Danio rerio ctsl.1 – Cathepsin L.1 isoform X1 [A0A8M2B577]

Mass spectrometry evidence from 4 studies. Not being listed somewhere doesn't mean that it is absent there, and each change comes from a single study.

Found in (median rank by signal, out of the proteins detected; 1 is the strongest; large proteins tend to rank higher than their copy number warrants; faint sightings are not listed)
* gastrointestinal tract: rank 92 of 1700 (1 study)
* gut: rank 64 of 480 (1 study)
* testis: rank 710 of 1100 (1 study)
* larval trunk: rank 4700 of 6800 (1 study)